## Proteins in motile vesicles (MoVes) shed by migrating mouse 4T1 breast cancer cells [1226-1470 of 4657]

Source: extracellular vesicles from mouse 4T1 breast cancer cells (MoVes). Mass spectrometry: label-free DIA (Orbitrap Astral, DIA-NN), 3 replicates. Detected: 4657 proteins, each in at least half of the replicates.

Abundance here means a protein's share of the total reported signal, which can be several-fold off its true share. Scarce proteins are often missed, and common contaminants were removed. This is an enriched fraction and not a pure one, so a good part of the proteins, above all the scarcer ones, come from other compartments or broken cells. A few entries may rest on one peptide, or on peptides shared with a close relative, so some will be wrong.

| gene | protein | amount (ppm) | detected in |
| --- | --- | --- | --- |
| Tmem256 | Transmembrane protein 256 | 80 | 3/3 |
| Afg3l1 | Mitochondrial inner membrane m-AAA protease component AFG3L1 | 80 | 3/3 |
| Rhbdf1 | Inactive rhomboid protein 1 | 80 | 3/3 |
| Slc11a2 | Natural resistance-associated macrophage protein 2 | 80 | 3/3 |
| Acly | ATP-citrate synthase | 80 | 3/3 |
| Cacybp | Calcyclin-binding protein | 80 | 3/3 |
| Qsox1 | Sulfhydryl oxidase 1 | 80 | 3/3 |
| Ppp1ca | Serine/threonine-protein phosphatase PP1-alpha catalytic subunit | 80 | 3/3 |
| Pgls | 6-phosphogluconolactonase | 80 | 3/3 |
| Ormdl3 | ORM1-like protein 3 | 79 | 3/3 |
| Cstb | Cystatin-B | 79 | 3/3 |
| Plxna1 | Plexin-A1 | 79 | 3/3 |
| Tmem106b | Transmembrane protein 106B | 79 | 3/3 |
| Dbt | Lipoamide acyltransferase component of branched-chain alpha-keto acid dehydrogenase complex, mitochondrial | 79 | 3/3 |
| Ppp2r1a | Serine/threonine-protein phosphatase 2A 65 kDa regulatory subunit A alpha isoform | 79 | 3/3 |
| Arhgef2 | Rho guanine nucleotide exchange factor 2 | 78 | 3/3 |
| Tnfsf9 | Tumor necrosis factor ligand superfamily member 9 | 78 | 3/3 |
| Mipep | Mitochondrial intermediate peptidase | 78 | 3/3 |
| Fam20b | Glycosaminoglycan xylosylkinase | 78 | 3/3 |
| Mtres1 | Mitochondrial transcription rescue factor 1 | 78 | 3/3 |
| Man1b1 | Endoplasmic reticulum mannosyl-oligosaccharide 1,2-alpha-mannosidase | 78 | 3/3 |
| Ola1 | Obg-like ATPase 1 | 78 | 3/3 |
| Rpl22 | Large ribosomal subunit protein eL22 | 78 | 3/3 |
| Rsu1 | Ras suppressor protein 1 | 78 | 3/3 |
| Dnajb12 | DnaJ homolog subfamily B member 12 | 78 | 3/3 |
| Arsa | Arylsulfatase A | 77 | 3/3 |
| Abi1 | Abl interactor 1 | 77 | 3/3 |
| Uqcc2 | Ubiquinol-cytochrome c reductase complex assembly factor 2 | 77 | 3/3 |
| Pak2 | Serine/threonine-protein kinase PAK 2 | 77 | 3/3 |
| Tmem70 | Transmembrane protein 70, mitochondrial | 77 | 3/3 |
| Chchd1 | Small ribosomal subunit protein mS37 | 77 | 3/3 |
| Sel1l | Protein sel-1 homolog 1 | 77 | 3/3 |
| Mrpl13 | Large ribosomal subunit protein uL13m | 76 | 3/3 |
| Abhd12 | Lysophosphatidylserine lipase ABHD12 | 76 | 3/3 |
| Tlr4 | Toll-like receptor 4 | 76 | 3/3 |
| Tapbpl | Tapasin-related protein | 76 | 3/3 |
| Myh10 | Myosin-10 | 76 | 3/3 |
| Csnk2a2 | Casein kinase II subunit alpha' | 75 | 3/3 |
| Mrrf | Ribosome-recycling factor, mitochondrial | 75 | 3/3 |
| Farp2 | FERM, ARHGEF and pleckstrin domain-containing protein 2 | 75 | 3/3 |
| Tmem237 | Transmembrane protein 237 | 75 | 3/3 |
| Smim15 | Small integral membrane protein 15 | 75 | 3/3 |
| B4gat1 | Beta-1,4-glucuronyltransferase 1 | 75 | 3/3 |
| Tfb2m | Dimethyladenosine transferase 2, mitochondrial | 75 | 3/3 |
| Aida | Axin interactor, dorsalization-associated protein | 75 | 3/3 |
| Ube2d3 | Ubiquitin-conjugating enzyme E2 D3 | 75 | 3/3 |
| Gpx4 | Phospholipid hydroperoxide glutathione peroxidase GPX4 | 75 | 3/3 |
| Egfr | Epidermal growth factor receptor | 75 | 3/3 |
| Efhd2 | EF-hand domain-containing protein D2 | 74 | 3/3 |
| Ung | Uracil-DNA glycosylase | 74 | 3/3 |
| Acp1 | Low molecular weight phosphotyrosine protein phosphatase | 74 | 3/3 |
| Mrps7 | Small ribosomal subunit protein uS7m | 74 | 3/3 |
| Eif2ak3 | Eukaryotic translation initiation factor 2-alpha kinase 3 | 74 | 3/3 |
| Rab14 | Ras-related protein Rab-14 | 74 | 3/3 |
| Pa2g4 | Proliferation-associated protein 2G4 | 74 | 3/3 |
| Tapbp | Tapasin | 74 | 3/3 |
| Suco | SUN domain-containing ossification factor | 73 | 3/3 |
| Eef1d | Elongation factor 1-delta | 73 | 3/3 |
| Pnp | Purine nucleoside phosphorylase | 73 | 3/3 |
| Slc12a7 | Solute carrier family 12 member 7 | 73 | 3/3 |
| Crot | Peroxisomal carnitine O-octanoyltransferase | 73 | 3/3 |
| Lgals3bp | Galectin-3-binding protein | 73 | 3/3 |
| Apobr | Apolipoprotein B receptor | 72 | 3/3 |
| Chmp3 | Charged multivesicular body protein 3 | 72 | 3/3 |
| Capns1 | Calpain small subunit 1 | 72 | 3/3 |
| Herc2 | E3 ubiquitin-protein ligase HERC2 | 72 | 3/3 |
| Pitpna | Phosphatidylinositol transfer protein alpha isoform | 72 | 3/3 |
| Septin7 | Septin-7 | 72 | 3/3 |
| Cd2ap | CD2-associated protein | 72 | 3/3 |
| Chmp5 | Charged multivesicular body protein 5 | 72 | 3/3 |
| Srm | Spermidine synthase | 72 | 3/3 |
| Glrx3 | Glutaredoxin-3 | 71 | 3/3 |
| Tmem79 | Transmembrane protein 79 | 71 | 3/3 |
| Tmem132a | Transmembrane protein 132A | 71 | 3/3 |
| Ggh | Gamma-glutamyl hydrolase | 71 | 3/3 |
| Glce | D-glucuronyl C5-epimerase | 71 | 3/3 |
| Matn2 | Matrilin-2 | 71 | 3/3 |
| Slc29a3 | Equilibrative nucleoside transporter 3 | 71 | 3/3 |
| Ptcd2 | Pentatricopeptide repeat-containing protein 2, mitochondrial | 71 | 3/3 |
| Anxa7 | Annexin A7 | 71 | 3/3 |
| Hexa | Beta-hexosaminidase subunit alpha | 71 | 3/3 |
| Slc22a23 | Solute carrier family 22 member 23 | 71 | 3/3 |
| Htra2 | Serine protease HTRA2, mitochondrial | 71 | 3/3 |
| Ppa1 | Inorganic pyrophosphatase | 71 | 3/3 |
| Timm13 | Mitochondrial import inner membrane translocase subunit Tim13 | 71 | 3/3 |
| Malsu1 | Mitochondrial assembly of ribosomal large subunit protein 1 | 71 | 3/3 |
| Aimp1 | Aminoacyl tRNA synthase complex-interacting multifunctional protein 1 | 70 | 3/3 |
| Tomm22 | Mitochondrial import receptor subunit TOM22 homolog | 70 | 3/3 |
| Dnajc15 | DnaJ homolog subfamily C member 15 | 70 | 3/3 |
| Dip2b | Disco-interacting protein 2 homolog B | 70 | 3/3 |
| Pdk1 | [Pyruvate dehydrogenase (acetyl-transferring)] kinase isozyme 1, mitochondrial | 70 | 3/3 |
| Pgm1 | Phosphoglucomutase-1 | 70 | 3/3 |
| Cnpy4 | Protein canopy homolog 4 | 70 | 3/3 |
| Slc4a8 | Electroneutral sodium bicarbonate exchanger 1 | 70 | 3/3 |
| Scarf2 | Scavenger receptor class F member 2 | 70 | 3/3 |
| Napa | Alpha-soluble NSF attachment protein | 70 | 3/3 |
| Mttp | Microsomal triglyceride transfer protein large subunit | 69 | 3/3 |
| Pals2 | Protein PALS2 | 69 | 3/3 |
| Sumf2 | Inactive C-alpha-formylglycine-generating enzyme 2 | 69 | 3/3 |
| Afdn | Afadin | 69 | 3/3 |
| Isca1 | Iron-sulfur cluster assembly 1 homolog, mitochondrial | 69 | 3/3 |
| Slc38a7 | Sodium-coupled neutral amino acid transporter 7 | 69 | 3/3 |
| Pol | Retrovirus-related Pol polyprotein | 69 | 3/3 |
| Gpaa1 | GPI-anchor transamidase component GPAA1 | 68 | 3/3 |
| Edem3 | ER degradation-enhancing alpha-mannosidase-like protein 3 | 68 | 3/3 |
| Ccdc51 | Mitochondrial potassium channel | 68 | 3/3 |
| Chmp1a | Charged multivesicular body protein 1a | 68 | 3/3 |
| Mterf3 | Transcription termination factor 3, mitochondrial | 68 | 3/3 |
| Uqcc4 | Ubiquinol-cytochrome c reductase complex assembly factor 4 | 68 | 3/3 |
| Slc12a4 | Solute carrier family 12 member 4 | 68 | 3/3 |
| Golim4 | Golgi integral membrane protein 4 | 68 | 3/3 |
| Slk | STE20-like serine/threonine-protein kinase | 68 | 3/3 |
| Stk10 | Serine/threonine-protein kinase 10 | 68 | 3/3 |
| Sdc4 | Syndecan-4 | 68 | 3/3 |
| Gpx1 | Glutathione peroxidase 1 | 68 | 3/3 |
| Pign | GPI ethanolamine phosphate transferase 1 | 67 | 3/3 |
| Ube2n | Ubiquitin-conjugating enzyme E2 N | 67 | 3/3 |
| Ifnar2 | Interferon alpha/beta receptor 2 | 67 | 3/3 |
| Sorcs2 | VPS10 domain-containing receptor SorCS2 | 67 | 3/3 |
| Cbr2 | Carbonyl reductase [NADPH] 2 | 67 | 3/3 |
| Dpy19l1 | Protein C-mannosyl-transferase DPY19L1 | 67 | 3/3 |
| Wdhd1 | WD repeat and HMG-box DNA-binding protein 1 | 67 | 2/3 |
| B4galnt3 | Beta-1,4-N-acetylgalactosaminyltransferase 3 | 67 | 3/3 |
| Tpst2 | Protein-tyrosine sulfotransferase 2 | 67 | 3/3 |
| Trim16 | Tripartite motif-containing protein 16 | 67 | 3/3 |
| Dnpep | Aspartyl aminopeptidase | 67 | 3/3 |
| Slc30a9 | Proton-coupled zinc antiporter SLC30A9, mitochondrial | 67 | 3/3 |
| Nras | GTPase NRas | 67 | 3/3 |
| Steap2 | Metalloreductase STEAP2 | 67 | 3/3 |
| Galnt12 | Polypeptide N-acetylgalactosaminyltransferase 12 | 67 | 3/3 |
| Akr7a2 | Aflatoxin B1 aldehyde reductase member 2 | 67 | 3/3 |
| Septin2 | Septin-2 | 67 | 3/3 |
| Qrsl1 | Glutamyl-tRNA(Gln) amidotransferase subunit A, mitochondrial | 67 | 3/3 |
| Tmed2 | Transmembrane emp24 domain-containing protein 2 | 66 | 3/3 |
| Slc25a20 | Mitochondrial carnitine/acylcarnitine carrier protein | 66 | 3/3 |
| Acsf3 | Malonate--CoA ligase ACSF3, mitochondrial | 66 | 3/3 |
| Ptpra | Receptor-type tyrosine-protein phosphatase alpha | 66 | 3/3 |
| Kdm6a | Lysine-specific demethylase 6A | 66 | 3/3 |
| Tmem126a | Transmembrane protein 126A | 66 | 3/3 |
| Arhgef38 | Rho guanine nucleotide exchange factor 38 | 66 | 2/3 |
| Tefm | Transcription elongation factor, mitochondrial | 66 | 3/3 |
| Ppp3ca | Protein phosphatase 3 catalytic subunit alpha | 65 | 3/3 |
| Ap1b1 | AP-1 complex subunit beta-1 | 65 | 3/3 |
| Slc9a1 | Sodium/hydrogen exchanger 1 | 65 | 3/3 |
| Dpp3 | Dipeptidyl peptidase 3 | 65 | 3/3 |
| Hyal2 | Hyaluronidase-2 | 65 | 3/3 |
| Pip4p1 | Type 1 phosphatidylinositol 4,5-bisphosphate 4-phosphatase | 65 | 3/3 |
| Mapk13 | Mitogen-activated protein kinase 13 | 65 | 3/3 |
| Gcat | 2-amino-3-ketobutyrate coenzyme A ligase, mitochondrial | 65 | 3/3 |
| Cpne8 | Copine-8 | 65 | 3/3 |
| Sacm1l | Phosphatidylinositol-3-phosphatase SAC1 | 65 | 3/3 |
| Ddah1 | N(G),N(G)-dimethylarginine dimethylaminohydrolase 1 | 64 | 3/3 |
| Qdpr | Dihydropteridine reductase | 64 | 3/3 |
| Clcn3 | H(+)/Cl(-) exchange transporter 3 | 64 | 3/3 |
| Oxsr1 | Serine/threonine-protein kinase OSR1 | 64 | 3/3 |
| Palm | Paralemmin-1 | 64 | 3/3 |
| Agpat3 | 1-acyl-sn-glycerol-3-phosphate acyltransferase gamma | 64 | 3/3 |
| Ostf1 | Osteoclast-stimulating factor 1 | 64 | 3/3 |
| mt-Co3 | Cytochrome c oxidase subunit 3 | 64 | 3/3 |
| Mrpl9 | Large ribosomal subunit protein bL9m | 64 | 3/3 |
| Tbcb | Tubulin-folding cofactor B | 64 | 3/3 |
| Trmt10c | tRNA methyltransferase 10 homolog C | 63 | 3/3 |
| Prrc1 | Protein PRRC1 | 63 | 3/3 |
| Ada | Adenosine deaminase | 63 | 3/3 |
| Stmn1 | Stathmin | 63 | 3/3 |
| Opa3 | Optic atrophy 3 protein homolog | 63 | 3/3 |
| Stx8 | Syntaxin-8 | 63 | 3/3 |
| Mblac2 | Acyl-coenzyme A thioesterase MBLAC2 | 63 | 3/3 |
| Ecm1 | Extracellular matrix protein 1 | 63 | 3/3 |
| Chid1 | Chitinase domain-containing protein 1 | 63 | 3/3 |
| Ptdss2 | Phosphatidylserine synthase 2 | 63 | 3/3 |
| Anapc1 | Anaphase-promoting complex subunit 1 | 63 | 3/3 |
| Paox | Peroxisomal N(1)-acetyl-spermine/spermidine oxidase | 63 | 3/3 |
| Fxyd5 | FXYD domain-containing ion transport regulator 5 | 63 | 3/3 |
| Naca | Nascent polypeptide-associated complex subunit alpha, muscle-specific form | 62 | 3/3 |
| Lars2 | Probable leucine--tRNA ligase, mitochondrial | 62 | 3/3 |
| Agpat4 | 1-acyl-sn-glycerol-3-phosphate acyltransferase delta | 62 | 3/3 |
| Nrp1 | Neuropilin-1 | 62 | 3/3 |
| Tmem186 | Transmembrane protein 186 | 62 | 3/3 |
| Eef1b | Elongation factor 1-beta | 62 | 3/3 |
| Rab23 | Ras-related protein Rab-23 | 62 | 3/3 |
| Iap | IgE-binding protein | 62 | 3/3 |
| Lasp1 | LIM and SH3 domain protein 1 | 61 | 3/3 |
| Adam17 | Disintegrin and metalloproteinase domain-containing protein 17 | 61 | 3/3 |
| Pcbp1 | Poly(rC)-binding protein 1 | 61 | 3/3 |
| Snx9 | Sorting nexin-9 | 61 | 3/3 |
| B3glct | Beta-1,3-glucosyltransferase | 61 | 3/3 |
| Ndufaf7 | Protein arginine methyltransferase NDUFAF7, mitochondrial | 61 | 3/3 |
| Kgd4 | Alpha-ketoglutarate dehydrogenase component 4 | 61 | 3/3 |
| Sema4b | Semaphorin-4B | 61 | 3/3 |
| Hnrnpab | Heterogeneous nuclear ribonucleoprotein A/B | 61 | 3/3 |
| Mink1 | Misshapen-like kinase 1 | 61 | 3/3 |
| Mrpl3 | Large ribosomal subunit protein uL3m | 61 | 3/3 |
| Atrnl1 | Attractin-like protein 1 | 61 | 3/3 |
| Ltbp1 | Latent-transforming growth factor beta-binding protein 1 | 61 | 3/3 |
| Vapa | Vesicle-associated membrane protein-associated protein A | 61 | 3/3 |
| Cct7 | T-complex protein 1 subunit eta | 61 | 3/3 |
| Ndufa8 | NADH dehydrogenase [ubiquinone] 1 alpha subcomplex subunit 8 | 61 | 3/3 |
| Afg3l2 | Mitochondrial inner membrane m-AAA protease component AFG3L2 | 61 | 3/3 |
| Crtap | Cartilage-associated protein | 61 | 3/3 |
| Cadm4 | Cell adhesion molecule 4 | 61 | 3/3 |
| Bcap31 | B-cell receptor-associated protein 31 | 61 | 3/3 |
| Pcbd2 | Pterin-4-alpha-carbinolamine dehydratase 2 | 61 | 3/3 |
| Sil1 | Nucleotide exchange factor SIL1 | 60 | 3/3 |
| Rnf128 | E3 ubiquitin-protein ligase RNF128 | 60 | 3/3 |
| Rab1a | Ras-related protein Rab-1A | 60 | 3/3 |
| Actrt2 | Actin-related protein T2 | 60 | 3/3 |
| Smurf2 | E3 ubiquitin-protein ligase SMURF2 | 60 | 3/3 |
| Atp11c | Phospholipid-transporting ATPase 11C | 60 | 3/3 |
| Cmtm6 | CKLF-like MARVEL transmembrane domain-containing protein 6 | 60 | 3/3 |
| Ap1g1 | AP-1 complex subunit gamma-1 | 60 | 3/3 |
| Uxs1 | UDP-glucuronic acid decarboxylase 1 | 60 | 3/3 |
| Metap1d | Methionine aminopeptidase 1D, mitochondrial | 60 | 3/3 |
| Ggta1 | N-acetyllactosaminide alpha-1,3-galactosyltransferase | 60 | 3/3 |
| Ociad1 | OCIA domain-containing protein 1 | 60 | 3/3 |
| Hspa1b | Heat shock 70 kDa protein 1B | 60 | 3/3 |
| Upp1 | Uridine phosphorylase 1 | 60 | 3/3 |
| Dcaf1 | DDB1- and CUL4-associated factor 1 | 60 | 3/3 |
| Rpl23a | Large ribosomal subunit protein uL23 | 60 | 3/3 |
| Myh14 | Myosin-14 | 59 | 3/3 |
| Mfsd10 | Major facilitator superfamily domain-containing protein 10 | 59 | 3/3 |
| Erfe | Erythroferrone | 59 | 3/3 |
| Gla | Alpha-galactosidase A | 59 | 3/3 |
| L2hgdh | L-2-hydroxyglutarate dehydrogenase, mitochondrial | 59 | 3/3 |
| Uaca | Uveal autoantigen with coiled-coil domains and ankyrin repeats | 59 | 3/3 |
| Sdhaf2 | Succinate dehydrogenase assembly factor 2, mitochondrial | 59 | 3/3 |
| Pkp3 | Plakophilin-3 | 59 | 3/3 |
| Trip10 | Cdc42-interacting protein 4 | 59 | 3/3 |
| Loxl4 | Lysyl oxidase homolog 4 | 59 | 3/3 |
| Mapre1 | Microtubule-associated protein RP/EB family member 1 | 59 | 3/3 |
| Xxylt1 | Xyloside xylosyltransferase 1 | 59 | 3/3 |
| Sdcbp2 | Syntenin-2 | 59 | 3/3 |
| Ncs1 | Neuronal calcium sensor 1 | 59 | 3/3 |
| Ubtd1 | Ubiquitin domain-containing protein 1 | 59 | 3/3 |
| Kct2 | Keratinocyte-associated transmembrane protein 2 | 59 | 3/3 |
| Sdhd | Succinate dehydrogenase [ubiquinone] cytochrome b small subunit, mitochondrial | 59 | 3/3 |
| Dhrs7 | Dehydrogenase/reductase SDR family member 7 | 59 | 3/3 |
| Ano10 | Anoctamin-10 | 58 | 3/3 |
| Stx12 | Syntaxin-12 | 58 | 3/3 |
| Tpd52 | Tumor protein D52 | 58 | 3/3 |
| Lta4h | Leukotriene A-4 hydrolase | 58 | 3/3 |
| Txnl1 | Thioredoxin-like protein 1 | 58 | 3/3 |
| Tars1 | Threonine--tRNA ligase 1, cytoplasmic | 58 | 3/3 |
| Plgrkt | Plasminogen receptor (KT) | 58 | 3/3 |
| Flot1 | Flotillin-1 | 58 | 3/3 |